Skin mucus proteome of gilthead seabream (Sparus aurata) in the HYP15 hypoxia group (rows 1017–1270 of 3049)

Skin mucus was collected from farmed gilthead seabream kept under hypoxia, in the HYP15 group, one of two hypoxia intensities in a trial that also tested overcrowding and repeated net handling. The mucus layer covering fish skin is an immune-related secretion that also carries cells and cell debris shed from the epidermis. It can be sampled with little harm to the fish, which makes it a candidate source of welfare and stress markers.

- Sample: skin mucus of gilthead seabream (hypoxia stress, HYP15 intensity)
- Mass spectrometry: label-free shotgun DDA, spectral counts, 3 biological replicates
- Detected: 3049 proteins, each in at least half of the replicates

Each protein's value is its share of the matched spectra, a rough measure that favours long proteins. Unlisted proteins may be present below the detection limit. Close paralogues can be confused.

COPZ1 (Coatomer subunit zeta) [A0A671X9N0]: 0.021%; ABCF2 (ATP-binding cassette sub-family F member 2) [A0A671YEQ8]: 0.021%; APAF1 (Apoptotic protease-activating factor 1) [A0A671VQ00]: 0.021%; LOC115584729 (Poly(rC) binding protein 2) [A0A671WDK8]: 0.021%; MCCC1 (Methylcrotonoyl-CoA carboxylase subunit alpha, mitochondrial) [A0A671UIY4]: 0.021%; NUP93 (Nuclear pore complex protein Nup93) [A0A671V5B0]: 0.021%; IFI35 (Interferon-induced protein 35) [A0A671X926]: 0.021%; TRMT6 (tRNA (adenine(58)-N(1))-methyltransferase non-catalytic subunit TRM6) [A0A671U5F9]: 0.021%; LOC115592361 (Glutamine synthetase) [A0A671YVC0]: 0.021%; RPL19 (Ribosomal protein L19) [A0A671W369]: 0.021%; CDC5L (Cell division cycle 5-like protein) [A0A671VPG4]: 0.021%; MACROD1 (Mono-ADP ribosylhydrolase 1) [A0A671X5Q7]: 0.021%; LOC115578778 (Glutathione S-transferase rho) [A0A671U187]: 0.021%; PRDX3 (Thioredoxin-dependent peroxide reductase, mitochondrial) [A0A671XM95]: 0.021%; EML3 (EMAP like 3) [A0A671X4D2]: 0.021%; tia1 (Cytotoxic granule associated RNA binding protein TIA1) [A0A671XQA6]: 0.021%; SUGT1 (SGT1 homolog, MIS12 kinetochore complex assembly cochaperone) [A0A671WQ40]: 0.021%; NECAP2 (NECAP endocytosis associated 2) [A0A671THZ0]: 0.021%; EEF2 (Elongation factor 2) [A0A671WZM7]: 0.021%; MPI (Mannose-6-phosphate isomerase) [A0A671X7M3]: 0.021%; CLIC3 (Chloride intracellular channel protein 2) [A0A671W8S0]: 0.021%; ALDH5A1 (Succinate-semialdehyde dehydrogenase) [A0A671WHH4]: 0.021%; aldh16a1 (Aldehyde dehydrogenase 16 family, member A1) [A0A671X9Q7]: 0.021%; NRDC (Nardilysin b (N-arginine dibasic convertase)) [A0A671VPY5]: 0.021%.
ogal (protein O-GlcNAcase) [A0A671TJV9]: 0.021%; ATXN3 (ubiquitinyl hydrolase 1) [A0A671W4T9]: 0.021%; PTPN11 (Tyrosine-protein phosphatase non-receptor type) [A0A671UNA0]: 0.021%; LOC115590163 (Complement C1q-like protein 4) [A0A671VUP3]: 0.021%; OGT (UDP-N-acetylglucosamine--peptide N-acetylglucosaminyltransferase 110 kDa subunit) [A0A671W747]: 0.021%; HARS1 (histidine--tRNA ligase) [A0A671VC14]: 0.021%; PRKAR1A (cAMP-dependent protein kinase type I-alpha regulatory subunit) [A0A671TZ19]: 0.02%; NUDT21 (Cleavage and polyadenylation specificity factor subunit 5) [A0A671YSX0]: 0.02%; ABRACL (Costars family protein ABRACL) [A0A671VU70]: 0.02%; TBC1D4 (TBC1 domain family member 4) [A0A671USU1]: 0.02%; ENOPH1 (Enolase-phosphatase E1) [A0A671WKJ3]: 0.02%; RCC2 (Regulator of chromosome condensation 2) [A0A671VEK8]: 0.02%; TARDBP (TAR DNA-binding protein 43) [A0A671WC67]: 0.02%; HDGF (Heparin binding growth factor) [A0A671VY78]: 0.02%; TBCB (Tubulin folding cofactor B) [A0A671VWR8]: 0.02%; ACAD8 (Isobutyryl-CoA dehydrogenase, mitochondrial) [A0A671WP00]: 0.02%; ANKFY1 (Ankyrin repeat and FYVE domain containing 1) [A0A671U098]: 0.02%; PRPF6 (Pre-mRNA-processing factor 6) [A0A671WGW6]: 0.02%; LOC115591624 (Methyltransferase-like protein 27) [A0A671UQD7]: 0.02%; ANK3 (Ankyrin 3) [A0A671Z1N5]: 0.02%; KDM3B (Lysine-specific demethylase) [A0A671VC46]: 0.02%; NCBP1 (Nuclear cap binding protein subunit 1) [A0A671UH97]: 0.02%; sart1 (Spliceosome associated factor 1, recruiter of U4/U6.U5 tri-snRNP) [A0A671YAQ5]: 0.02%; COASY (Bifunctional coenzyme A synthase) [A0A671YIP6]: 0.02%.
LOC115580129 (Metalloendopeptidase) [A0A671UL10]: 0.02%; EPN2 (Epsin 2) [A0A671YPJ9]: 0.02%; V9HZ12 (Betaine homocysteine methyltransferase isoform 4): 0.02%; ARFGAP3 (ADP-ribosylation factor GTPase-activating protein 3) [A0A671VU95]: 0.02%; hint1 (Histidine triad nucleotide binding protein 1) [A0A671YHM7]: 0.02%; VPS28 (Vacuolar protein sorting-associated protein 28 homolog) [A0A671UEM2]: 0.02%; ARFGAP2 (ADP-ribosylation factor GTPase-activating protein 2) [A0A671XEL3]: 0.02%; UBL4A (Ubiquitin like 4A) [A0A671V7F3]: 0.02%; CTSS (Cystein proteinase inhibitor protein salarin) [A0A671VG63]: 0.02%; CUL3 (Cullin 3) [A0A671Y0C1]: 0.02%; DNPH1 (2'-deoxynucleoside 5'-phosphate N-hydrolase 1) [A0A671Y4A6]: 0.02%; c9 (Complement component C9) [A0A671XHX8]: 0.02%; SMU1 (WD40 repeat-containing protein SMU1) [A0A671UDJ6]: 0.02%; XPNPEP1 (Xaa-Pro aminopeptidase 1) [A0A671WIK1]: 0.02%; LOC115580400 (Globoside alpha-1,3-N-acetylgalactosaminyltransferase 1-like) [A0A671YBV5]: 0.019%; EIF3K (Eukaryotic translation initiation factor 3 subunit K) [A0A671WES7]: 0.019%; LOC115590254 (NACHT, LRR and PYD domains-containing protein 5-like) [A0A671TP04]: 0.019%; LOC115586757 (Adenylate cyclase-inhibiting G alpha protein) [A0A671XR47]: 0.019%; U2AF1 (U2 small nuclear RNA auxiliary factor 1) [A0A671W024]: 0.019%; PPP5C (Serine/threonine-protein phosphatase) [A0A671WSR5]: 0.019%; DHX58 (RNA helicase) [A0A671XPU7]: 0.019%; RAD23A (UV excision repair protein RAD23) [A0A671XQR5]: 0.019%; EIF4G2 (Eukaryotic translation initiation factor 4 gamma 2) [A0A671XJ53]: 0.019%; LOC115576895 (Inosine-uridine preferring nucleoside hydrolase-like) [A0A671UFI0]: 0.019%.
golgb1 (Golgin B1) [A0A671VXN4]: 0.019%; LOC115588605 (Tubulin alpha chain) [A0A671Z4R6]: 0.019%; aspscr1 (ASPSCR1 tether for SLC2A4, UBX domain containing) [A0A671TLF3]: 0.019%; blvra (Biliverdin reductase A) [A0A671UCA6]: 0.019%; ADSL (Adenylosuccinate lyase) [A0A671WJR6]: 0.019%; EIF5A (Eukaryotic translation initiation factor 5A) [A0A671W771]: 0.019%; ADD1 (Alpha-adducin) [A0A671VUE0]: 0.019%; Mx3 (Interferon-induced GTP-binding protein Mx) [D9IPC8]: 0.019%; LOC115577963 (B30.2/SPRY domain-containing protein) [A0A671WV91]: 0.019%; rap1b (Ras-related protein Rap-1b) [A0A671W9H3]: 0.019%; PFDN2 (Prefoldin subunit 2) [A0A671VI89]: 0.019%; PTPN6 (protein-tyrosine-phosphatase) [A0A671WLW3]: 0.019%; CLPP (ATP-dependent Clp protease proteolytic subunit) [A0A671TYB9]: 0.019%; CPSF6 (Cleavage and polyadenylation specificity factor subunit 6) [A0A671VVN9]: 0.019%; tjp3 (Tight junction protein 3) [A0A671U5G7]: 0.019%; GCC2 (GRIP and coiled-coil domain containing 2) [A0A671X7U7]: 0.019%; stk26 (non-specific serine/threonine protein kinase) [A0A671TNA9]: 0.019%; CPS1 (Carbamoyl-phosphate synthase [ammonia], mitochondrial) [A0A671W8B0]: 0.019%; A0A671XFE0 (Grass carp reovirus (GCRV)-induced gene 2i): 0.019%; ABHD14B (Putative protein-lysine deacylase ABHD14B) [A0A671W9Q2]: 0.019%; ARPC5 (Actin-related protein 2/3 complex subunit 5) [A0A671W2C8]: 0.019%; TCERG1 (Transcription elongation regulator 1) [A0A671VSI0]: 0.019%; LOC115572341 (Coatomer subunit beta') [A0A671W6E6]: 0.019%; f2 (Prothrombin) [A0A671UFW5]: 0.019%.
CAS3 (Caspase-3) [B6D3J2]: 0.018%; SNX6 (Sorting nexin) [A0A671YHQ5]: 0.018%; LOC115577265 (Radixin-like) [A0A671W4A2]: 0.018%; DDX23 (Probable ATP-dependent RNA helicase DDX23) [A0A671VTA5]: 0.018%; PACSIN3 (Protein kinase C and casein kinase substrate in neurons 3) [A0A671VSE8]: 0.018%; LOC115575248 (Transportin 2) [A0A671WT06]: 0.018%; SKIC3 (SKI3 subunit of superkiller complex) [A0A671Y6Z5]: 0.018%; PGLS (6-phosphogluconolactonase) [A0A671XR35]: 0.018%; sirt5b (NAD-dependent protein deacylase sirtuin-5, mitochondrial) [A0AAU7YGC7]: 0.018%; DNMT1 (DNA (cytosine-5)-methyltransferase) [A0A671WWL9]: 0.018%; IGF2BP2 (Insulin-like growth factor 2 mRNA binding protein 2a) [A0A671Z1L5]: 0.018%; LOC115576412 (Uncharacterized LOC115576412) [A0A671WK44]: 0.018%; CSK (Tyrosine-protein kinase) [A0A671WV05]: 0.018%; FCHO2 (F-BAR domain only protein 2) [A0A671W295]: 0.018%; Mn-SOD (Superoxide dismutase) [M9P0B0]: 0.018%; ACO1 (Cytoplasmic aconitate hydratase) [A0A671UBX0]: 0.018%; parp14rs1 (Poly [ADP-ribose] polymerase) [A0A671W013]: 0.018%; lsp1a (Non-muscle caldesmon-like) [A0A671U8L8]: 0.018%; trim16 (Tripartite motif containing 16) [A0A671XPR1]: 0.018%; PFKP (ATP-dependent 6-phosphofructokinase) [A0A671Z0U7]: 0.018%; KPNA4 (Importin subunit alpha) [A0A671V1C9]: 0.018%; MACF1 (Microtubule actin crosslinking factor 1) [A0A671XC21]: 0.018%; CYCS (Cytochrome c, somatic) [A0A2D1CH23]: 0.018%; hnrnph1 (Heterogeneous nuclear ribonucleoprotein H1) [A0A671U8X9]: 0.018%.
LOC115581872 (Eosinophil peroxidase-like) [A0A671V1D3]: 0.018%; LOC115597270 (Galectin) [A0A671TPY3]: 0.018%; LOC115578697 (Triosephosphate isomerase) [A0A671TGY2]: 0.018%; A0A671TM57 (Histone H2B): 0.018%; LOC115571890 (Transcription factor BTF3) [A0A671VBH4]: 0.018%; ANXA3 (Annexin) [A0A671XI51]: 0.018%; LOC115596456 (Phosphoglycerate mutase) [A0A671YQM0]: 0.018%; zgc:92360 (ArfGAP with dual PH domains 1) [A0A671U9X5]: 0.018%; trim25 (Tripartite motif containing 25) [A0A671TFY1]: 0.018%; SKP1 (S-phase kinase-associated protein 1) [A0A671XYE1]: 0.018%; prxl2b (Prostamide/prostaglandin F synthase) [A0A671W319]: 0.018%; gimap4 (GTPase IMAP family member 9-like) [A0A671VU10]: 0.018%; RABGAP1 (Rab GTPase-activating protein 1) [A0A671XC48]: 0.018%; K9US36 (Glutathione peroxidase): 0.018%; znf576.2 (Putative zinc finger protein 66) [A0A671XIS4]: 0.018%; bin2b (Bridging integrator 2b) [A0A671V3D0]: 0.018%; LOC115578553 (Cell division control protein 42 homolog) [A0A671TFR7]: 0.018%; SEPHS1 (Selenide, water dikinase 1) [A0A671Y5H8]: 0.018%; COPS5 (COP9 signalosome complex subunit 5) [A0A671YMD8]: 0.018%; ASL (Argininosuccinate lyase) [A0A671W5Y1]: 0.018%; MARK2 (non-specific serine/threonine protein kinase) [A0A671TRA7]: 0.018%; A0A671VI25 (Eukaryotic translation initiation factor 2-alpha kinase 2): 0.018%; MCCC2 (Methylcrotonoyl-CoA carboxylase beta chain, mitochondrial) [A0A671XJV2]: 0.018%; hibadha (3-hydroxyisobutyrate dehydrogenase) [A0A671Y5D6]: 0.018%.
A0A671XWG1 (Tripartite motif containing 35-13): 0.018%; GLOD4 (Glyoxalase domain-containing protein 4) [A0A671TI13]: 0.018%; LOC115573509 (Clathrin heavy chain) [A0A671V5G2]: 0.018%; PRMT5 (Protein arginine N-methyltransferase 5) [A0A671X8J4]: 0.018%; DCTN3 (Dynactin 3 (p22)) [A0A671VMD5]: 0.017%; svild (Supervillin d) [A0A671UP99]: 0.017%; RAB25 (Ras-related protein Rab-25) [A0A671W2J7]: 0.017%; MPP7 (MAGUK p55 scaffold protein 7a) [A0A671YN75]: 0.017%; IVD (Isovaleryl-CoA dehydrogenase, mitochondrial) [A0A671YL62]: 0.017%; TST (Sulfurtransferase) [A0A671WJ80]: 0.017%; A0A671YPA5 (Zgc:171772): 0.017%; hcls1 (Hematopoietic cell-specific Lyn substrate 1) [A0A671W328]: 0.017%; GBF1 (Golgi-specific brefeldin A-resistance guanine nucleotide exchange factor 1) [A0A671UFB0]: 0.017%; PRKCSH (Glucosidase 2 subunit beta) [A0A671V788]: 0.017%; LOC115576905 (Complement C3-like) [A0A671YCL8]: 0.017%; rtn4a (Reticulon) [A0A671YGD4]: 0.017%; adar (Adenosine deaminase RNA specific) [A0A671WCS5]: 0.017%; PFDN1 (Prefoldin subunit 1) [A0A671TU49]: 0.017%; LOC115575493 (Cytokine receptor-like factor 3) [A0A671X5X8]: 0.017%; SACM1L (SAC1 like phosphatidylinositide phosphatase a) [A0A671VH13]: 0.017%; ftr83 (FinTRIM family, member 83) [A0A671U860]: 0.017%; LOC115569221 (Alcohol dehydrogenase 5-like) [A0A671YHK2]: 0.017%; SUCLG1 (Succinate--CoA ligase) [A0A671WV60]: 0.017%; PPT1 (Palmitoyl-protein thioesterase 1) [A0A671U3Z8]: 0.017%.
EPB41L1 (Erythrocyte membrane protein band 4.1 like 1) [A0A671Z3M3]: 0.017%; MTMR6 (Myotubularin related protein 6) [A0A671WC50]: 0.017%; LOC115579797 (Microfibril-associated glycoprotein 4-like) [A0A671UI57]: 0.017%; COG4 (Conserved oligomeric Golgi complex subunit 4) [A0A671UC72]: 0.017%; BRD3 (Bromodomain containing 3) [A0A671TN89]: 0.017%; EIF3M (Eukaryotic translation initiation factor 3 subunit M) [A0A671VKU3]: 0.017%; NUDC (Nuclear migration protein nudC) [A0A671UTP3]: 0.017%; OPTN (Optineurin) [A0A671XLP5]: 0.017%; NUP155 (Nuclear pore complex protein Nup155) [A0A671YH61]: 0.017%; LOC115591705 (GTPase IMAP family member 7-like) [A0A671V9X4]: 0.017%; AKAP9 (A-kinase anchoring protein 9) [A0A671VW75]: 0.017%; COL1A2 (Collagen, type I, alpha 2) [A0A671TPX8]: 0.016%; cpdp (Deoxyribodipyrimidine photo-lyase) [A0A671ULS9]: 0.016%; ELMO3 (Engulfment and cell motility 3) [A0A671UVL0]: 0.016%; rpl32 (60S ribosomal protein L32) [A0A671Y5Y9]: 0.016%; RPN1 (Dolichyl-diphosphooligosaccharide--protein glycosyltransferase subunit 1) [A0A671VF76]: 0.016%; LOC115579001 (Ig-like domain-containing protein) [A0A671XE95]: 0.016%; LOC115575914 (Myosin, heavy chain 11b, smooth muscle) [A0A671X4D1]: 0.016%; psmg1 (Proteasome assembly chaperone 1) [A0A671TTW9]: 0.016%; TKT (Transketolase) [A0A671VZ43]: 0.016%; NPLOC4 (Nuclear protein localization protein 4 homolog) [A0A671XHQ0]: 0.016%; apol1 (Uncharacterized LOC115573344) [A0A671WG68]: 0.016%; LOC115574604 (Alpha-2-macroglobulin-like) [A0A671U9S6]: 0.016%; LOC115578915 (Phosphatase and actin regulator 4) [A0A671UT62]: 0.016%.
PSMB6 (Proteasome subunit beta) [A0A671TWV3]: 0.016%; VBP1 (Prefoldin subunit 3) [A0A671VWW1]: 0.016%; XAB2 (Pre-mRNA-splicing factor SYF1) [A0A671XFX3]: 0.016%; LOC115586035 (Olfactomedin-like) [A0A671WGU0]: 0.016%; LOC115578729 (thiopurine S-methyltransferase) [A0A671VXK9]: 0.016%; cops8 (COP9 signalosome complex subunit 8) [A0A671VEK4]: 0.016%; NSF (Vesicle-fusing ATPase) [A0A671WQG4]: 0.016%; AP1G1 (AP-1 complex subunit gamma) [A0A671XXD9]: 0.016%; A0A671VBW7 (Uncharacterized protein): 0.016%; DST (Dystonin) [A0A671WQE1]: 0.016%; dynll1 (Dynein light chain) [A0A671YLY3]: 0.016%; USP11 (ubiquitinyl hydrolase 1) [A0A671YQR4]: 0.016%; ATP5F1C (ATP synthase subunit gamma) [A0A671XV82]: 0.016%; TP63 (Tumor protein 63 (p63)) [A0A671UWB9]: 0.016%; GOLGA2 (Golgin A2) [A0A671V0P9]: 0.016%; AFDN (Afadin) [A0A671V565]: 0.016%; camk2g (calcium/calmodulin-dependent protein kinase) [A0A671WWU9]: 0.016%; TMPO (Thymopoietin b) [A0A671VAU6]: 0.016%; BAG6 (BCL2-associated athanogene 6) [A0A671W2E7]: 0.016%; LOC115579752 (Large ribosomal subunit protein P2) [A0A671TSZ7]: 0.016%; TP53RK (non-specific serine/threonine protein kinase) [A0A671YH52]: 0.016%; vrk3 (VRK serine/threonine kinase 3) [A0A671YKY3]: 0.016%; UBE2D3 (Ubiquitin-conjugating enzyme E2D 3) [A0A671WTX1]: 0.016%; CTSC (Dipeptidyl peptidase 1) [A0A671UTY8]: 0.016%.
si:ch211-105c13.3 (Protein S100-A16-like) [A0A671XBP9]: 0.016%; GLRX3 (Glutaredoxin 3) [A0A671W679]: 0.016%; WDR44 (WD repeat-containing protein 44) [A0A671YKR7]: 0.016%; nap1l4a (Nucleosome assembly protein 1-like 4a) [A0A671XFZ9]: 0.016%; myo9b (Uncharacterized protein) [A0A671YW49]: 0.016%; gclm (Glutamate--cysteine ligase regulatory subunit) [A0A671VHV3]: 0.016%; KDM1A (Lysine-specific histone demethylase) [A0A671V9X6]: 0.016%; RPS6KA3 (Ribosomal protein S6 kinase) [A0A671X2C1]: 0.016%; f11r.1 (Junctional adhesion molecule A) [A0A671YGY1]: 0.016%; ABHD10 (Palmitoyl-protein thioesterase ABHD10, mitochondrial) [A0A671TV69]: 0.016%; CDC42BPA (Serine/threonine-protein kinase MRCK alpha) [A0A671WHU1]: 0.016%; LOC115590864 (vesicle-fusing ATPase) [A0A671UP72]: 0.016%; MTM1 (Myotubularin) [A0A671WI66]: 0.016%; LOC115572394 (Epidermal growth factor receptor substrate 15-like 1) [A0A671YVW7]: 0.016%; PPM1A (Protein phosphatase 1A) [A0A671WF98]: 0.016%; NUCKS1 (Nuclear casein kinase and cyclin-dependent kinase substrate 1a) [A0A671VQ58]: 0.016%; A0A671VLE3 (NACHT domain-containing protein): 0.016%; ARPC1B (Actin-related protein 2/3 complex subunit) [A0A671U5I5]: 0.016%; CORO1C (Coronin) [A0A671XDG5]: 0.016%; HDHD5 (Haloacid dehalogenase-like hydrolase domain-containing 5) [A0A671U0D4]: 0.016%; OPLAH (5-oxoprolinase, ATP-hydrolysing) [A0A671WEW8]: 0.016%; trim35-28 (Tripartite motif containing 35-28) [A0A671WH86]: 0.016%; ARFIP1 (ADP-ribosylation factor interacting protein 1 (arfaptin 1)) [A0A671XL73]: 0.016%; plcg2 (1-phosphatidylinositol 4,5-bisphosphate phosphodiesterase gamma) [A0A671USD7]: 0.016%.
A0A671UNE3 (Tripartite motif-containing protein 16-like): 0.016%; SMARCA4 (SWI/SNF related BAF chromatin remodeling complex subunit ATPase 4a) [A0A671YKX8]: 0.016%; RNF114 (E3 ubiquitin-protein ligase RNF114) [A0A671WF75]: 0.016%; LRRC47 (Leucine rich repeat containing 47) [A0A671U3E4]: 0.016%; SPAG9 (C-Jun-amino-terminal kinase-interacting protein 4) [A0A671VZD7]: 0.016%; DNAAF10 (Dynein axonemal assembly factor 10) [A0A671X4C9]: 0.016%; rdh12l (Retinol dehydrogenase 12, like) [A0A671WKX3]: 0.016%; HPRT1 (Hypoxanthine phosphoribosyltransferase) [A0A671X354]: 0.016%; si:ch73-54f23.2 (INO80 complex subunit E) [A0A671YJC8]: 0.016%; DOCK8 (Dedicator of cytokinesis 8) [A0A671TUV6]: 0.016%; cahz (Carbonic anhydrase) [A0A671VMP8]: 0.016%; ALDH1A3 (Aldehyde dehydrogenase 1 family, member A3) [A0A671V356]: 0.016%; A0A671WS66 (NADPH oxidase activator 1): 0.016%; usp4 (Ubiquitin carboxyl-terminal hydrolase 4) [A0A671VQB3]: 0.016%.